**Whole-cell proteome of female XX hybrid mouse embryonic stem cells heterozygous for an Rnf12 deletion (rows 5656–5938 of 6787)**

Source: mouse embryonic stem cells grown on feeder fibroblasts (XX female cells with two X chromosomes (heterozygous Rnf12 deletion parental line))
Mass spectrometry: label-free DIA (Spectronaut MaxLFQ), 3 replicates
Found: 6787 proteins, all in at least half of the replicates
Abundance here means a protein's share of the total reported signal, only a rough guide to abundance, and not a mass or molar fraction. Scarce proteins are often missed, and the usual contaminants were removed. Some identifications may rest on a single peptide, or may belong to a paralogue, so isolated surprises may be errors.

| gene name | accession | amount (ppm) |
| --- | --- | --- |
| Atg2a | Q6P4T0 | 1.2 |
| Reep3 | Q99KK1 | 1.1 |
| Zfand1 | Q8BFR6 | 1.1 |
| Gde1 | Q9JL56 | 1.1 |
| Vps51 | Q3UVL4 | 1.1 |
| Stard7 | Q8R1R3 | 1.1 |
| Ssbp3 | Q9D032 | 1.1 |
| P3h4 | Q8K2B0 | 1.1 |
| Gnptab | Q69ZN6 | 1.1 |
| Pm20d1 | Q8C165 | 1.1 |
| Dglucy | Q8BH86 | 1.1 |
| Dcp2 | Q9CYC6 | 1.1 |
| Chchd7 | Q8K2Q5 | 1.1 |
| Zrsr2-ps1 | Q64707 | 1.1 |
| Arl14ep | Q8BIX3 | 1.1 |
| Syvn1 | Q9DBY1 | 1.1 |
| Syngr1 | O55100 | 1.1 |
| Cers4 | Q9D6J1 | 1.1 |
| Kctd10 | Q922M3 | 1.1 |
| Naglu | O88325 | 1.1 |
| Pde6d | O55057 | 1.1 |
| Nrp2 | O35375 | 1.1 |
| Anapc15 | H3BIU1 | 1.1 |
| Slc25a36 | Q922G0 | 1.1 |
| Cep120 | Q7TSG1 | 1.1 |
| Tagln3 | Q9R1Q8 | 1.1 |
| Polr3g | Q6NXY9 | 1.1 |
| Med28 | Q920D3 | 1.1 |
| Cd47 | Q61735 | 1.1 |
| Gm17949 | A0A1B0GRV7 | 1.1 |
| Snx8 | Q8CFD4 | 1.1 |
| Mboat2 | Q8R3I2 | 1.1 |
| Eif4g3 | A0A0N4SVL0 | 1.1 |
| 2200002D01Rik | Q9D809 | 1.1 |
| Hemk2 | Q6SKR2 | 1.1 |
| Sesn2 | P58043 | 1.1 |
| Pigg | D3Z3Y1 | 1.1 |
| Ppp3cb | P48453 | 1.1 |
| Dzip3 | Q7TPV2 | 1.1 |
| Synrg | Q5SV85 | 1.1 |
| RO60 | O08848 | 1.1 |
| Obsl1 | D3YYU8 | 1.1 |
| Zbtb40 | Q6PCS8 | 1.1 |
| Fam76a | Q922G2 | 1.1 |
| Tut4 | B2RX14 | 1.1 |
| Ppp1r1a | Q9ERT9 | 1.1 |
| Ripk1 | Q60855 | 1.1 |
| Abca1 | P41233 | 1.1 |
| Tmlhe | Q91ZE0 | 1.1 |
| Fahd1 | Q8R0F8 | 1.1 |
| Atg14 | Q8CDJ3 | 1.1 |
| Tm7sf3 | Q9CRG1 | 1.1 |
| Pnpo | Q91XF0 | 1.1 |
| Mob2 | Q8VI63 | 1.1 |
| Lxn | P70202 | 1.1 |
| Gpam | Q61586 | 1.1 |
| Apaf1 | O88879 | 1.1 |
| Smad5 | P97454 | 1.1 |
| Rnf187 | Q8BFX1 | 1.1 |
| Dtl | Q3TLR7 | 1.1 |
| Ogfr | Q99PG2 | 1.1 |
| Gmds | Q8K0C9 | 1.1 |
| Tpmt | O55060 | 1.1 |
| Tulp3 | O88413 | 1.1 |
| Atp9b | P98195 | 1.1 |
| Pttg1 | Q9CQJ7 | 1.1 |
| Atp11c | Q9QZW0 | 1.1 |
| Arfgef1 | G3X9K3 | 1.1 |
| Nptx1 | Q62443 | 1.1 |
| Asap3 | Q5U464 | 1.1 |
| Tab3 | Q571K4 | 1.1 |
| Mgmt | P26187 | 1.1 |
| Clcn5 | Q9WVD4 | 1.1 |
| Dlgap4 | B1AZP2 | 1.1 |
| Derpc | P0CG14 | 1.1 |
| Leng1 | Q9DB98 | 1.1 |
| Agfg2 | Q80WC7 | 1.1 |
| Plgrkt | Q9D3P8 | 1 |
| Pdss1 | Q33DR2 | 1 |
| Pagr1a | Q99L02 | 1 |
| Plscr3 | Q9JIZ9 | 1 |
| Ntpcr | Q9CQA9 | 1 |
| Gnptg | Q6S5C2 | 1 |
| Npepl1 | Q6NSR8 | 1 |
| Snx30 | Q8CE50 | 1 |
| Dpp6 | Q9Z218 | 1 |
| Gstk1 | Q9DCM2 | 1 |
| Tbc1d17 | Q8BYH7 | 1 |
| Sdr39u1 | Q5M8N4 | 1 |
| B4galt1 | P15535 | 1 |
| Kifc3 | O35231 | 1 |
| Vps37b | Q8R0J7 | 1 |
| Ifi30 | Q9ESY9 | 1 |
| Ahsa2 | Q8N9S3 | 1 |
| Arsa | P50428 | 1 |
| Zc3h10 | Q8R205 | 1 |
| Xaf1 | Q5NBU8 | 1 |
| Acsl6 | Q91WC3 | 1 |
| Zc3h3 | Q8CHP0 | 1 |
| Cep41 | Q99NF3 | 1 |
| Ccpg1 | Q640L3 | 1 |
| Elp6 | Q8BK75 | 1 |
| Tom1l2 | Q5SRX1 | 1 |
| Nr2c2ap | Q3TV70 | 1 |
| Zzz3 | Q6KAQ7 | 1 |
| Tmem63b | Q3TWI9 | 1 |
| Ptgs1 | P22437 | 1 |
| Map2 | Q3TLQ0 | 1 |
| Map7d3 | A2AEY4 | 1 |
| Lin28b | Q45KJ6 | 1 |
| Zfp91 | Q62511 | 1 |
| Ppp1r13b | Q62415 | 1 |
| Atxn7l3 | A2AWT3 | 1 |
| Spdl1 | Q923A2 | 1 |
| Snrnp48 | Q9D361 | 1 |
| Atr | A0A1L1SSL9 | 1 |
| Pcnx3 | Q8VI59 | 1 |
| Map3k4 | O08648 | 1 |
| Ambra1 | A2AH22 | 1 |
| Nudt8 | Q9CR24 | 1 |
| Klhl12 | Q8BZM0 | 1 |
| Pex26 | Q8BGI5 | 0.99 |
| Fhip2a | Q8CDM8 | 0.99 |
| Klf9 | O35739 | 0.99 |
| Tacc2 | E9Q8T1 | 0.99 |
| Itgb2 | P11835 | 0.98 |
| Slc15a4 | Q91W98 | 0.98 |
| Focad | A2AKG8 | 0.98 |
| Ate1 | Q9Z2A5 | 0.98 |
| Asxl2 | Q8BZ32 | 0.98 |
| Uhrf2 | Q7TMI3 | 0.98 |
| Tfdp1 | Q08639 | 0.98 |
| Glmp | Q9JHJ3 | 0.98 |
| Gatd1 | Q8BFQ8 | 0.98 |
| Fam241a | Q9CZL2 | 0.97 |
| Vps33a | Q9D2N9 | 0.97 |
| Tpd52l1 | O54818 | 0.97 |
| Kdm1b | Q8CIG3 | 0.97 |
| Rnf149 | Q3U2C5 | 0.97 |
| Hyal2 | O35632 | 0.96 |
| Med9 | Q8VCS6 | 0.96 |
| Prkra | Q9WTX2 | 0.96 |
| Hkdc1 | Q91W97 | 0.96 |
| Tmem147 | Q9CQG6 | 0.96 |
| Inpp5a | Q7TNC9 | 0.96 |
| Cacna1a | P97445 | 0.96 |
| Atxn7l3b | Q3UD01 | 0.96 |
| Siva1 | O54926 | 0.95 |
| Phf19 | Q9CXG9 | 0.95 |
| Ppp4r3b | Q922R5 | 0.95 |
| Dab2 | P98078 | 0.95 |
| Tp53bp2 | Q8CG79 | 0.95 |
| Akap13 | E9Q394 | 0.95 |
| Tarbp1 | E9Q368 | 0.95 |
| Ndrg1 | Q62433 | 0.95 |
| Hes1 | P35428 | 0.94 |
| Ttc3 | O88196 | 0.94 |
| Depdc1b | Q8BH88 | 0.94 |
| Rgs19 | Q9CX84 | 0.94 |
| Ctsc | P97821 | 0.94 |
| Mpv17 | P19258 | 0.94 |
| Paat | Q9D2Q3 | 0.94 |
| Mtrr | Q8C1A3 | 0.94 |
| Arfip2 | Q8K221 | 0.94 |
| Ociad2 | Q9D8W7 | 0.94 |
| Rsbn1 | Q80T69 | 0.94 |
| Shroom4 | Q1W617 | 0.94 |
| Cdh11 | P55288 | 0.94 |
| Bbc3 | Q99ML1 | 0.93 |
| Hspa2 | P17156 | 0.93 |
| Vax2 | Q9WTP9 | 0.93 |
| Gramd4 | Q8CB44 | 0.93 |
| Sugp2 | Q8CH09 | 0.93 |
| Ano10 | Q8BH79 | 0.93 |
| Rmi2 | Q3UPE3 | 0.93 |
| Polr3k | Q9CQZ7 | 0.92 |
| Tubgcp4 | Q9D4F8 | 0.92 |
| Tbc1d23 | Q8K0F1 | 0.92 |
| Wasf1 | Q8R5H6 | 0.92 |
| Heatr5a | Q5PRF0 | 0.92 |
| Trim2 | Q9ESN6 | 0.92 |
| Fgf4 | P11403 | 0.91 |
| Rab17 | P35292 | 0.91 |
| Triml2 | A0A1B0GSQ3 | 0.91 |
| Mzb1 | Q9D8I1 | 0.91 |
| Egfl7 | Q9QXT5 | 0.91 |
| Brap | Q99MP8 | 0.91 |
| Serpinb9b | Q9DAV6 | 0.91 |
| Cry1 | P97784 | 0.91 |
| Cenpk | Q9ESN5 | 0.91 |
| Galnt6 | Q8C7U7 | 0.9 |
| Srebf2 | Q3U1N2 | 0.9 |
| Tango6 | Q8C3S2 | 0.9 |
| Fhl2 | O70433 | 0.9 |
| Slc9a1 | Q61165 | 0.9 |
| Heatr6 | Q6P1G0 | 0.9 |
| C1galt1 | Q9JJ06 | 0.9 |
| Wdr59 | Q8C0M0 | 0.9 |
| Rnaseh1 | O70338 | 0.89 |
| Fbxo6 | Q9QZN4 | 0.89 |
| Entpd6 | Q3U0P5 | 0.89 |
| Cspg4 | Q8VHY0 | 0.89 |
| Mtmr12 | Q80TA6 | 0.89 |
| Zscan25 | A0A0G2JG70 | 0.89 |
| Mrap2 | D3Z1Q2 | 0.89 |
| Ppp1r11 | Q8K1L5 | 0.89 |
| Tnfrsf21 | Q9EPU5 | 0.88 |
| Cradd | O88843 | 0.88 |
| Snx14 | Q8BHY8 | 0.88 |
| Slc38a1 | Q8K2P7 | 0.88 |
| Tsen54 | Q8C2A2 | 0.88 |
| Trex1 | Q91XB0 | 0.88 |
| Ift20 | Q61025 | 0.88 |
| Dnajb14 | Q149L6 | 0.88 |
| Cox10 | Q8CFY5 | 0.88 |
| Arb2a | Q3TNH5 | 0.88 |
| Fam98c | E9PYD1 | 0.88 |
| 1500009L16Rik | P0C913 | 0.87 |
| Tpbg | Q9Z0L0 | 0.87 |
| Sap25 | E9Q529 | 0.87 |
| Usp45 | Q8K387 | 0.87 |
| Spty2d1 | Q68FG3 | 0.87 |
| Enpp4 | Q8BTJ4 | 0.87 |
| Gjc1 | P28229 | 0.87 |
| Fndc3b | Q6NWW9 | 0.87 |
| Dock5 | B2RY04 | 0.87 |
| Dlg5 | E9Q9R9 | 0.87 |
| Ndufaf6 | A2AIL4 | 0.87 |
| Scamp5 | Q9JKD3 | 0.87 |
| Vps53 | Q8CCB4 | 0.87 |
| Pgpep1 | Q9ESW8 | 0.87 |
| Bora | Q8BS90 | 0.87 |
| Eva1b | Q8K2Y3 | 0.86 |
| Thap4 | Q6P3Z3 | 0.86 |
| Deptor | Q570Y9 | 0.86 |
| Chrac1 | Q9JKP8 | 0.86 |
| Pomt1 | Q8R2R1 | 0.86 |
| Zswim3 | Q8CFL8 | 0.86 |
| Rab33b | O35963 | 0.86 |
| Thap12 | Q9CUX1 | 0.85 |
| Palb2 | Q3U0P1 | 0.85 |
| Slc25a51 | Q5HZI9 | 0.85 |
| Zmym5 | Q3U2E2 | 0.85 |
| Vps4a | Q8VEJ9 | 0.85 |
| Wdr62 | Q3U3T8 | 0.85 |
| Angel2 | Q8K1C0 | 0.85 |
| Siae | P70665 | 0.85 |
| Rab3a | P63011 | 0.84 |
| Pced1b | Q8BGX1 | 0.84 |
| P3h3 | Q8CG70 | 0.84 |
| Pithd1 | Q8BWR2 | 0.84 |
| Gm14403 | A2BFU4 | 0.84 |
| Rcbtb1 | A0A0R4J025 | 0.84 |
| Hook2 | Q7TMK6 | 0.84 |
| Otud7b | B2RUR8 | 0.84 |
| Limd2 | Q8BGB5 | 0.84 |
| Dgkd | E9PUQ8 | 0.84 |
| Adam19 | O35674 | 0.84 |
| Gxylt1 | Q3UHH8 | 0.84 |
| Lox | P28301 | 0.83 |
| B3galt4 | Q9Z0F0 | 0.83 |
| Atp23 | G3UW46 | 0.83 |
| Pomgnt1 | Q91X88 | 0.83 |
| Tpgs1 | Q99MS8 | 0.83 |
| Blzf1 | Q8R2X8 | 0.83 |
| Poc5 | Q9DBS8 | 0.83 |
| Abhd17b | Q7M759 | 0.83 |
| Dis3l | Q8C0S1 | 0.83 |
| Akap10 | O88845 | 0.82 |
| Sipa1l2 | Q80TE4 | 0.82 |
| Nr2c1 | Q505F1 | 0.82 |
| Litaf | Q9JLJ0 | 0.82 |
| Pi4k2b | Q8CBQ5 | 0.82 |
| Ccdc127 | Q3TC33 | 0.82 |
| Pfkm | P47857 | 0.82 |
| Sapcd2 | Q9D818 | 0.82 |
| Tex9 | Q9D845 | 0.81 |
| Sox3 | P53784 | 0.81 |
| Micu1 | Q8VCX5 | 0.81 |
| Trp53rka | Q5U452 | 0.81 |
| Trpm7 | Q923J1 | 0.81 |
| Tmem167b | Q80X45 | 0.81 |
| Chd3 | B1AR17 | 0.81 |